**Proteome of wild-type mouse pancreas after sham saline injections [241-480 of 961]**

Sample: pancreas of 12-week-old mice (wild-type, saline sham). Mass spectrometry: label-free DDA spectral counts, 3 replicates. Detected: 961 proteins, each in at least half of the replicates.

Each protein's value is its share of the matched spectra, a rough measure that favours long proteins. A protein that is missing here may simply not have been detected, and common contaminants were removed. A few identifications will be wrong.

Tmed2 (Transmembrane emp24 domain-containing protein 2) [Q9R0Q3]: 0.099%; Ybx1 (Y-box-binding protein 1) [P62960]: 0.099%; Slc25a3 (Solute carrier family 25 member 3) [Q8VEM8]: 0.099%; Ssr1 (Translocon-associated protein subunit alpha) [Q9CY50]: 0.098%; Ces1d (Carboxylesterase 1D) [Q8VCT4]: 0.097%; Hm13 (Signal peptide peptidase) [Q9D8V0]: 0.097%; Hnrnpu (Heterogeneous nuclear ribonucleoprotein U) [Q8VEK3]: 0.097%; Gars1 (Glycine--tRNA ligase) [Q9CZD3]: 0.096%; Eif3l (Eukaryotic translation initiation factor 3 subunit L) [Q8QZY1]: 0.096%; Selenbp1 (Methanethiol oxidase) [P17563]: 0.096%.
Acadl (Long-chain specific acyl-CoA dehydrogenase, mitochondrial) [P51174]: 0.096%; Rnpep (Aminopeptidase B) [Q8VCT3]: 0.096%; Rps19 (Small ribosomal subunit protein eS19) [Q9CZX8]: 0.094%; Rpl27a (Large ribosomal subunit protein uL15) [P14115]: 0.094%; Ca2 (Carbonic anhydrase 2) [P00920]: 0.094%; Ywhaq (14-3-3 protein theta) [P68254]: 0.093%; Tcp1 (T-complex protein 1 subunit alpha) [P11983]: 0.093%; Rps23 (Small ribosomal subunit protein uS12) [P62267]: 0.093%; Srp72 (Signal recognition particle subunit SRP72) [F8VQC1]: 0.093%; Krt19 (Keratin, type I cytoskeletal 19) [P19001]: 0.093%.
Slc25a12 (Electrogenic aspartate/glutamate antiporter SLC25A12, mitochondrial) [Q8BH59]: 0.092%; Capzb (F-actin-capping protein subunit beta) [A2AMW0]: 0.091%; Hibadh (3-hydroxyisobutyrate dehydrogenase, mitochondrial) [Q99L13]: 0.091%; Rpl32 (Large ribosomal subunit protein eL32) [P62911]: 0.091%; Rars1 (Arginine--tRNA ligase, cytoplasmic) [Q9D0I9]: 0.091%; Syncrip (Heterogeneous nuclear ribonucleoprotein Q) [Q7TMK9]: 0.091%; Acaa2 (3-ketoacyl-CoA thiolase, mitochondrial) [Q8BWT1]: 0.091%; Nans (N-acetylneuraminate-9-phosphate synthase) [Q99J77]: 0.091%; Rps5 (Small ribosomal subunit protein uS7) [P97461]: 0.091%; Apoa1 (Apolipoprotein A-I) [Q00623]: 0.09%.
Srp68 (Signal recognition particle subunit SRP68) [Q8BMA6]: 0.09%; Vcl (Vinculin) [Q64727]: 0.09%; Fh (Fumarate hydratase, mitochondrial) [P97807]: 0.088%; Eif3e (Eukaryotic translation initiation factor 3 subunit E) [P60229]: 0.088%; Cbr1 (Carbonyl reductase [NADPH] 1) [P48758]: 0.088%; Sec61b (Protein transport protein Sec61 subunit beta) [Q9CQS8]: 0.088%; Hadh (Hydroxyacyl-coenzyme A dehydrogenase, mitochondrial) [Q61425]: 0.088%; Eif3i (Eukaryotic translation initiation factor 3 subunit I) [Q9QZD9]: 0.088%; Sdha (Succinate dehydrogenase [ubiquinone] flavoprotein subunit, mitochondrial) [Q8K2B3]: 0.087%; Pabpc1 (Polyadenylate-binding protein 1) [P29341]: 0.086%.
Pgm1 (Phosphoglucomutase-1) [Q9D0F9]: 0.086%; Gpt (Alanine aminotransferase 1) [Q8QZR5]: 0.085%; Thop1 (Thimet oligopeptidase) [A0A0R4IZY0]: 0.085%; Rab3d (Ras-related protein Rab-3D) [P35276]: 0.085%; Tmed10 (Transmembrane emp24 domain-containing protein 10) [Q9D1D4]: 0.085%; Ganab (Neutral alpha-glucosidase AB) [Q8BHN3]: 0.085%; Clic4 (Chloride intracellular channel protein 4) [Q9QYB1]: 0.085%; Eif2s3x (Eukaryotic translation initiation factor 2 subunit 3, X-linked) [Q9Z0N1]: 0.085%; Uso1 (General vesicular transport factor p115) [Q9Z1Z0]: 0.083%; Dstn (Destrin) [Q9R0P5]: 0.083%.
Shmt2 (Serine hydroxymethyltransferase, mitochondrial) [Q9CZN7]: 0.083%; Eif3h (Eukaryotic translation initiation factor 3 subunit H) [Q91WK2]: 0.083%; Acadvl (Very long-chain specific acyl-CoA dehydrogenase, mitochondrial) [P50544]: 0.083%; Rpl26 (Large ribosomal subunit protein uL24) [P61255]: 0.082%; Mtco2 (Cytochrome c oxidase subunit 2) [P00405]: 0.082%; Tmem214 (Transmembrane protein 214) [Q8BM55]: 0.082%; Atic (Bifunctional purine biosynthesis protein ATIC) [Q9CWJ9]: 0.08%; Ak3 (GTP:AMP phosphotransferase AK3, mitochondrial) [Q9WTP7]: 0.08%; Nomo1 (BOS complex subunit NOMO1) [Q6GQT9]: 0.08%; Gamt (Guanidinoacetate N-methyltransferase) [O35969]: 0.08%.
Sod1 (Superoxide dismutase [Cu-Zn]) [P08228]: 0.08%; Atp5f1c (ATP synthase F(1) complex subunit gamma, mitochondrial) [Q91VR2]: 0.08%; Tufm (Elongation factor Tu, mitochondrial) [Q8BFR5]: 0.08%; Pdha1 (Pyruvate dehydrogenase E1 component subunit alpha, somatic form, mitochondrial) [P35486]: 0.08%; Anxa5 (Annexin A5) [P48036]: 0.08%; Anpep (Aminopeptidase N) [P97449]: 0.079%; Eif3a (Eukaryotic translation initiation factor 3 subunit A) [P23116]: 0.079%; Cct2 (T-complex protein 1 subunit beta) [P80314]: 0.079%; Eif3c (Eukaryotic translation initiation factor 3 subunit C) [Q8R1B4]: 0.077%; Akr1b1 (Aldo-keto reductase family 1 member B1) [P45376]: 0.077%.
Gmppb (Mannose-1-phosphate guanylyltransferase catalytic subunit beta) [Q8BTZ7]: 0.077%; Eif4b (Eukaryotic translation initiation factor 4B) [Q8BGD9]: 0.076%; Tln1 (Talin-1) [P26039]: 0.076%; Qars1 (Glutamine--tRNA ligase) [Q8BML9]: 0.076%; Aars1 (Alanine--tRNA ligase, cytoplasmic) [Q8BGQ7]: 0.076%; Sdhb (Succinate dehydrogenase [ubiquinone] iron-sulfur subunit, mitochondrial) [Q9CQA3]: 0.076%; Cox5a (Cytochrome c oxidase subunit 5A, mitochondrial) [P12787]: 0.075%; Rpl21 (Large ribosomal subunit protein eL21) [O09167]: 0.075%; Eif3f (Eukaryotic translation initiation factor 3 subunit F) [Q9DCH4]: 0.075%; Gorasp2 (Golgi reassembly-stacking protein 2) [Q99JX3]: 0.075%.
Prdx3 (Thioredoxin-dependent peroxide reductase, mitochondrial) [P20108]: 0.075%; Lman1 (Protein ERGIC-53) [Q9D0F3]: 0.074%; Rps21 (Small ribosomal subunit protein eS21) [Q9CQR2]: 0.074%; Ola1 (Obg-like ATPase 1) [Q9CZ30]: 0.074%; Phb1 (Prohibitin 1) [P67778]: 0.074%; Sec22b (Vesicle-trafficking protein SEC22b) [O08547]: 0.074%; Gfpt1 (Glutamine--fructose-6-phosphate aminotransferase [isomerizing] 1) [P47856]: 0.074%; Fkbp11 (Peptidyl-prolyl cis-trans isomerase FKBP11) [Q9D1M7]: 0.072%; Rpl13a (Large ribosomal subunit protein uL13) [P19253]: 0.072%; Pycr1 (Pyrroline-5-carboxylate reductase 1, mitochondrial) [Q922W5]: 0.072%.
Sfxn1 (Sideroflexin-1) [Q99JR1]: 0.072%; Mmut (Methylmalonyl-CoA mutase, mitochondrial) [P16332]: 0.071%; Ppa1 (Inorganic pyrophosphatase) [Q9D819]: 0.071%; Hibch (3-hydroxyisobutyryl-CoA hydrolase, mitochondrial) [Q8QZS1]: 0.071%; Gm20441 (Predicted gene 20441) [G3UYJ7]: 0.071%; Mccc2 (Methylcrotonoyl-CoA carboxylase beta chain, mitochondrial) [Q3ULD5]: 0.071%; Cap1 (Adenylyl cyclase-associated protein 1) [P40124]: 0.071%; Phb2 (Prohibitin-2) [O35129]: 0.071%; Srp19 (Signal recognition particle 19 kDa protein) [G5E8T3]: 0.07%; Rtcb (RNA-splicing ligase RtcB homolog) [Q99LF4]: 0.069%.
Arf3/Arf1 (ADP-ribosylation factor 3) [P61205]: 0.069%; Sec24d (Sec24-related gene family, member D (S. cerevisiae)) [Q6NXL1]: 0.069%; Rpl27 (Large ribosomal subunit protein eL27) [P61358]: 0.069%; Tmed11 (Transmembrane emp24 domain-containing protein 11) [Q9D2R4]: 0.069%; Rps20 (Small ribosomal subunit protein uS10) [P60867]: 0.068%; Lgals1 (Galectin-1) [P16045]: 0.068%; Rps9 (Small ribosomal subunit protein uS4) [Q6ZWN5]: 0.068%; Ggh (Gamma-glutamyl hydrolase) [Q9Z0L8]: 0.068%; Lta4h (Leukotriene A-4 hydrolase) [P24527]: 0.066%; Ftl1 (Ferritin light chain 1) [P29391]: 0.066%.
Vdac1 (Non-selective voltage-gated ion channel VDAC1) [Q60932]: 0.066%; Rab7a (Ras-related protein Rab-7a) [P51150]: 0.066%; Atp6v1a (V-type proton ATPase catalytic subunit A) [P50516]: 0.066%; Gsto1 (Glutathione S-transferase omega-1) [O09131]: 0.066%; Spcs3 (Signal peptidase complex subunit 3) [Q6ZWQ7]: 0.066%; Acad8 (Isobutyryl-CoA dehydrogenase, mitochondrial) [Q9D7B6]: 0.066%; Psmd2 (26S proteasome non-ATPase regulatory subunit 2) [Q8VDM4]: 0.065%; Cct7 (T-complex protein 1 subunit eta) [P80313]: 0.064%; Cat (Catalase) [P24270]: 0.064%; Rps10 (Small ribosomal subunit protein eS10) [P63325]: 0.064%.
Pbld2 (Phenazine biosynthesis-like domain-containing protein 2) [Q9CXN7]: 0.063%; Ndufv1 (NADH dehydrogenase [ubiquinone] flavoprotein 1, mitochondrial) [Q91YT0]: 0.063%; Srm (Spermidine synthase) [Q64674]: 0.063%; Aifm1 (Apoptosis-inducing factor 1, mitochondrial) [Q9Z0X1]: 0.063%; Msn (Moesin) [P26041]: 0.063%; Ssr4 (Translocon-associated protein subunit delta) [Q62186]: 0.063%; Spr (Sepiapterin reductase) [Q64105]: 0.063%; Rab2a (Ras-related protein Rab-2A) [P53994]: 0.063%; Gpx1 (Glutathione peroxidase 1) [P11352]: 0.062%; Esd (S-formylglutathione hydrolase) [Q9R0P3]: 0.061%.
Cs (Citrate synthase, mitochondrial) [Q9CZU6]: 0.061%; Hnrnpd (Heterogeneous nuclear ribonucleoprotein D0) [Q60668]: 0.061%; Rps28 (Small ribosomal subunit protein eS28) [P62858]: 0.061%; Gfus (GDP-L-fucose synthase) [P23591]: 0.06%; Rps7 (Small ribosomal subunit protein eS7) [P62082]: 0.06%; Cct4 (T-complex protein 1 subunit delta) [P80315]: 0.06%; Cnbp (CCHC-type zinc finger nucleic acid binding protein) [P53996]: 0.058%; Arhgdia (Rho GDP-dissociation inhibitor 1) [Q99PT1]: 0.058%; Uba5 (Ubiquitin-like modifier-activating enzyme 5) [Q8VE47]: 0.058%; Sdf2l1 (Stromal cell-derived factor 2-like protein 1) [Q9ESP1]: 0.058%.
Dhrs1 (Dehydrogenase/reductase SDR family member 1) [Q99L04]: 0.058%; Sacm1l (Phosphatidylinositol-3-phosphatase SAC1) [Q9EP69]: 0.058%; Naca (Nascent polypeptide-associated complex subunit alpha, muscle-specific form) [P70670]: 0.058%; Scfd1 (Sec1 family domain-containing protein 1) [Q8BRF7]: 0.058%; Acbd3 (Golgi resident protein GCP60) [Q8BMP6]: 0.058%; Ctrc (Chymotrypsin-C) [Q3SYP2]: 0.058%; Grhpr (Glyoxylate reductase/hydroxypyruvate reductase) [Q91Z53]: 0.057%; Eif5 (Eukaryotic translation initiation factor 5) [P59325]: 0.057%; Cox5b (Cytochrome c oxidase subunit 5B, mitochondrial) [P19536]: 0.057%; Mybbp1a (Myb-binding protein 1A) [Q7TPV4]: 0.057%.
Rps11 (Small ribosomal subunit protein uS17) [P62281]: 0.057%; Tubb5 (Tubulin beta-5 chain) [P99024]: 0.057%; Serbp1 (SERPINE1 mRNA-binding protein 1) [Q9CY58]: 0.057%; Hnrnpa1 (Heterogeneous nuclear ribonucleoprotein A1) [P49312]: 0.056%; Hars1 (Histidine--tRNA ligase, cytoplasmic) [Q61035]: 0.056%; Cfl1 (Cofilin-1) [P18760]: 0.055%; Ddx5 (Probable ATP-dependent RNA helicase DDX5) [Q61656]: 0.055%; Cyc1 (Cytochrome c1, heme protein, mitochondrial) [Q9D0M3]: 0.055%; Rps26 (Small ribosomal subunit protein eS26) [P62855]: 0.055%; Eif2s2 (Eukaryotic translation initiation factor 2 subunit 2) [Q99L45]: 0.055%.
Eci1 (Enoyl-CoA delta isomerase 1, mitochondrial) [P42125]: 0.055%; Anxa7 (Annexin A7) [Q07076]: 0.055%; Gsn (Gelsolin) [P13020]: 0.055%; Pgd (6-phosphogluconate dehydrogenase, decarboxylating) [Q9DCD0]: 0.055%; Creld2 (Protein disulfide isomerase Creld2) [Q9CYA0]: 0.055%; Uba52 (Ubiquitin-ribosomal protein eL40 fusion protein) [P62984]: 0.055%; Akr1a1 (Aldo-keto reductase family 1 member A1) [Q9JII6]: 0.055%; Tmed6 (Transmembrane emp24 domain-containing protein 6) [Q9CQG0]: 0.055%; Ran (GTP-binding nuclear protein Ran) [P62827]: 0.055%; Larp1 (La-related protein 1) [Q6ZQ58]: 0.055%.
Hbb-b2 (Hemoglobin subunit beta-2) [P02089]: 0.055%; Ces1c (Carboxylesterase 1C) [P23953]: 0.055%; Hmgb1 (High mobility group protein B1) [P63158]: 0.055%; Ufsp2 (Ufm1-specific protease 2) [Q99K23]: 0.055%; Prkcsh (Glucosidase 2 subunit beta) [O08795]: 0.054%; Actr2 (Actin-related protein 2) [P61161]: 0.053%; Aco1 (Cytoplasmic aconitate hydratase) [P28271]: 0.053%; Rps13 (Small ribosomal subunit protein uS15) [P62301]: 0.053%; Sec63 (Translocation protein SEC63 homolog) [Q8VHE0]: 0.053%; Rpl36 (Large ribosomal subunit protein eL36) [P47964]: 0.052%.
Rab11b (Ras-related protein Rab-11B) [P46638]: 0.052%; Vdac2 (Non-selective voltage-gated ion channel VDAC2) [Q60930]: 0.052%; Pgam1 (Phosphoglycerate mutase 1) [Q9DBJ1]: 0.052%; Vwa5a (von Willebrand factor A domain-containing protein 5A) [Q99KC8]: 0.052%; Iars1 (Isoleucine--tRNA ligase, cytoplasmic) [Q8BU30]: 0.052%; Preb (Guanine nucleotide-exchange factor SEC12) [Q9WUQ2]: 0.052%; Dnajc3 (DnaJ homolog subfamily C member 3) [Q91YW3]: 0.052%; Rplp1 (Large ribosomal subunit protein P1) [P47955]: 0.052%; Cpt2 (Carnitine O-palmitoyltransferase 2, mitochondrial) [P52825]: 0.052%; Rap1gap (Rap1 GTPase-activating protein 1) [A2ALS5]: 0.052%.
Lmna (Prelamin-A/C) [P48678]: 0.052%; Ogdh (2-oxoglutarate dehydrogenase complex component E1) [Q60597]: 0.052%; Dlat (Dihydrolipoyllysine-residue acetyltransferase component of pyruvate dehydrogenase complex, mitochondrial) [Q8BMF4]: 0.052%; Cnpy2 (Protein canopy homolog 2) [Q9QXT0]: 0.052%; Atp6v1b2 (V-type proton ATPase subunit B, brain isoform) [P62814]: 0.052%; Maob (Amine oxidase [flavin-containing] B) [Q8BW75]: 0.052%; Cct3 (T-complex protein 1 subunit gamma) [P80318]: 0.052%; Hnrnpab (Heterogeneous nuclear ribonucleoprotein A/B) [Q99020]: 0.052%; Rps25 (Small ribosomal subunit protein eS25) [P62852]: 0.05%; Bckdha (2-oxoisovalerate dehydrogenase subunit alpha) [Q3U3J1]: 0.05%.
H2bc7/H2bc14/H2bc3/… (Histone H2B type 1-F/J/L) [P10853]: 0.05%; Adh5 (Alcohol dehydrogenase class-3) [P28474]: 0.05%; Pc (Pyruvate carboxylase, mitochondrial) [Q05920]: 0.05%; Eif5b (Eukaryotic translation initiation factor 5B) [Q05D44]: 0.05%; Mettl7a1 (Methyltransferase-like 7A1) [Q8C6B0]: 0.05%; Rpl38 (Large ribosomal subunit protein eL38) [Q9JJI8]: 0.05%; Nnt (NAD(P) transhydrogenase, mitochondrial) [Q61941]: 0.05%; Abhd14b (Protein ABHD14B) [E9QN99]: 0.05%; Usp14 (Ubiquitin carboxyl-terminal hydrolase 14) [Q9JMA1]: 0.05%; Psmd11 (26S proteasome non-ATPase regulatory subunit 11) [Q8BG32]: 0.05%.
Psmd12 (26S proteasome non-ATPase regulatory subunit 12) [Q9D8W5]: 0.049%; Aldob (Fructose-bisphosphate aldolase B) [Q91Y97]: 0.049%; Sec13 (Protein SEC13 homolog) [Q9D1M0]: 0.049%; Ywhab (14-3-3 protein beta/alpha) [Q9CQV8]: 0.049%; Rab1b (Ras-related protein Rab-1B) [Q9D1G1]: 0.049%; Uggt1 (UDP-glucose:glycoprotein glucosyltransferase 1) [Q6P5E4]: 0.049%; Tfg (TFG protein) [Q9Z1A1]: 0.049%; Txnl1 (Thioredoxin-like protein 1) [Q8CDN6]: 0.049%; Vapa (Vesicle-associated membrane protein-associated protein A) [Q9WV55]: 0.049%; Ywhah (14-3-3 protein eta) [P68510]: 0.049%.
Hnrnpf (Heterogeneous nuclear ribonucleoprotein F) [Q9Z2X1]: 0.049%; Gnai3 (Guanine nucleotide-binding protein G(i) subunit alpha-3) [Q9DC51]: 0.047%; Eif2a (Eukaryotic translation initiation factor 2A) [Q8BJW6]: 0.047%; Fkbp4 (Peptidyl-prolyl cis-trans isomerase FKBP4) [P30416]: 0.047%; Gda (Guanine deaminase) [Q9R111]: 0.047%; Myl6 (Myosin light polypeptide 6) [Q60605]: 0.047%; Bsg (Basigin) [J3QP71]: 0.047%; Abcf1 (ATP-binding cassette sub-family F member 1) [Q6P542]: 0.047%; Naxd (ATP-dependent (S)-NAD(P)H-hydrate dehydratase) [Q9CZ42]: 0.047%; Atp5pb (ATP synthase peripheral stalk subunit b, mitochondrial) [Q9CQQ7]: 0.046%.
Txn (Thioredoxin) [P10639]: 0.046%; Bckdhb (2-oxoisovalerate dehydrogenase subunit beta, mitochondrial) [Q6P3A8]: 0.046%; Ap1b1 (AP-1 complex subunit beta-1) [O35643]: 0.046%; Pgm3 (Phosphoacetylglucosamine mutase) [Q9CYR6]: 0.046%; Uchl3 (Ubiquitin carboxyl-terminal hydrolase isozyme L3) [Q9JKB1]: 0.046%; Nsf (Vesicle-fusing ATPase) [P46460]: 0.046%; Aldh3a2 (Aldehyde dehydrogenase family 3 member A2) [P47740]: 0.046%; Ndufa10 (NADH dehydrogenase [ubiquinone] 1 alpha subcomplex subunit 10, mitochondrial) [Q99LC3]: 0.046%; Lman2 (Vesicular integral-membrane protein VIP36) [Q9DBH5]: 0.045%; Slc25a1 (Tricarboxylate transport protein, mitochondrial) [Q8JZU2]: 0.044%.